## Taurolithocholic acid

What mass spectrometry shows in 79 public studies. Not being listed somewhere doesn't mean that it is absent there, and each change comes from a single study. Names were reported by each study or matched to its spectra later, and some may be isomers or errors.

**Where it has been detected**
- blood serum (Homo sapiens); 11 studies
- feces (Homo sapiens); 8 studies
- feces (Mus musculus); 6 studies
- liver (Mus musculus); 6 studies
- blood plasma (Homo sapiens); 4 studies
- blood plasma (Mus musculus); 4 studies
- blood (Homo sapiens); 3 studies
- small intestine contents (Mus musculus); 3 studies
- cecal contents (Mus musculus); 3 studies
- liver (Rattus norvegicus); 2 studies
- feces (microbial community with Homo sapiens); 2 studies
- eggs (Aedes albopictus); 1 study
- gallbladder (Aves); 1 study
- blood serum (Bos taurus); 1 study
- feces (Callithrix jacchus); 1 study
- blood serum (Canis lupus familiaris); 1 study
- cecum (Gallus gallus); 1 study
- cecum (Gallus gallus with Campylobacter jejuni); 1 study
- pancreas (Homo sapiens); 1 study
- duodenum (Homo sapiens with microbial community); 1 study
- jejunum (Homo sapiens with microbial community); 1 study
- fibroblasts (Homo sapiens); 1 study
- jejunum lumen (Homo sapiens); 1 study
- small intestine lumen (Homo sapiens); 1 study
- xenograft tumor (Homo sapiens with Mus musculus); 1 study
- amniotic fluid (Homo sapiens); 1 study
- stomach digesta (Kyphosus); 1 study
- foregut and midgut (Kyphosus cinerascens); 1 study
- foregut and midgut (Kyphosus hawaiiensis); 1 study
- foregut and midgut (Kyphosus vaigiensis); 1 study
- lung (Macaca mulatta); 1 study
- trachea (Macaca mulatta); 1 study
- blood plasma (Macaca mulatta); 1 study
- gut contents (Mus musculus); 1 study
- cecum (Mus musculus); 1 study
- colon (Mus musculus); 1 study
- stool (Mus musculus); 1 study
- ileum (Mus musculus); 1 study
- kidney cortex (Mus musculus); 1 study
- blood serum (Mus musculus with Citrobacter portucalensis); 1 study
- proximal small intestine contents (Mus musculus); 1 study
- mid small intestine contents (Mus musculus); 1 study
- distal small intestine contents (Mus musculus); 1 study
- colon contents (Mus musculus); 1 study
- gallbladder (Mus musculus); 1 study
- intestine (Mus musculus); 1 study
- blood serum (Mus musculus); 1 study
- CD8+ T cells (Mus musculus); 1 study
- feces (Plagiodontia aedium); 1 study
- gallbladder (Primates); 1 study
- cecum (Rattus norvegicus); 1 study
- blood serum (Rattus norvegicus); 1 study
- blood plasma (Tamiasciurus hudsonicus); 1 study
- feces (microbial community with Mandrillus sphinx); 1 study
- feces (microbial community with Nasua nasua); 1 study
- feces (microbial community with Panthera pardus); 1 study
- feces (microbial community with Panthera tigris); 1 study
- feces (microbial community with Ursus thibetanus); 1 study

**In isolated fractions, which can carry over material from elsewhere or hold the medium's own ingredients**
- HEC-1-A cells, culture medium (Streptococcus pyogenes with Homo sapiens); 1 study

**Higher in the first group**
- trisomy 21 vs euploid controls, in blood plasma from people with Down syndrome vs blood plasma from people without Down syndrome: 1.8-fold (n=103)
- high-fat diet vs control diet, in Dp16 mice, in plasma of male and female mice: 13-fold (n=10)
- Dp16 vs wild type, both on high-fat diet, in plasma of male and female mice: 7.7-fold (n=13)
- chronic 10% CCl4 vs olive oil control, in serum of adult mice: 2.8-fold (n=6)
- acute 1% CCl4 (single dose) vs olive oil control, in serum of adult mice: 6.2-fold (n=6)
- acute 5% CCl4 (single dose) vs olive oil control, in serum of adult mice: 5.3-fold (n=6)
- high-fat diet (placebo water) vs chow diet, in cecal contents of 129S6/SvEvTac mice: 51-fold (n=4)
- high-fat diet (placebo water) vs chow diet, in cecal contents of C57BL/6J mice: 71-fold (n=3)
- 129S6 vs C57BL/6J, in cecal contents of male 129S6 mice fed a high-fat diet vs cecal contents of male C57BL/6J mice fed a high-fat diet: 7-fold (n=6)
- cholic acid supplemented chow vs standard chow, both with amoxicillin, in small intestinal contents of adult female C57BL/6 mice: 1.5-fold (n=12)

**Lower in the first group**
- metronidazole vs placebo, both on high-fat diet, in cecal contents of 129S1/SvImJ mice: 100-fold (n=4)
- vancomycin vs placebo, both on high-fat diet, in cecal contents of 129S1/SvImJ mice: 190-fold (n=4)
- vancomycin vs placebo, both on high-fat diet, in cecal contents of 129S6/SvEvTac mice: 28-fold (n=4)
- metronidazole vs placebo, both on high-fat diet, in cecal contents of C57BL/6J mice: 280-fold (n=4)
- vancomycin vs placebo, both on high-fat diet, in cecal contents of C57BL/6J mice: 410-fold (n=4)
- amoxicillin vs vehicle, in luminal contents of the colon of C57BL/6 mice: 9.8-fold (n=5)
- cefoperazone vs vehicle, in duodenum contents of mice: 2.9-fold (n=5)
- cefoperazone (10 days, no recovery) vs no antibiotics, in intestinal contents of female mice: 29-fold (n=5)
- vancomycin vs no antibiotics, in intestinal contents of female mice: 8.3-fold (n=6)
- cefoperazone vs vehicle, in ileum contents of mice: 3.2-fold (n=5)
- cefoperazone vs vehicle, in jejunum contents of mice: 2.7-fold (n=5)
- high-fat diet vs chow diet, in liver of adult male C57BL/6 mice: 1.9-fold (n=4)
- chronic 1% CCl4 vs olive oil control, in liver of mice: 3.3-fold (n=6)
- chronic 5% CCl4 vs olive oil control, in liver of mice: 5-fold (n=6)
- chronic 10% CCl4 vs olive oil control, in liver of mice: 6.2-fold (n=6)
- amoxicillin vs vehicle, in luminal contents of the proximal small intestine of C57BL/6 mice: 6-fold (n=6)
- amoxicillin vs untreated, both on standard chow, in small intestinal contents of adult female C57BL/6 mice: 7.7-fold (n=12)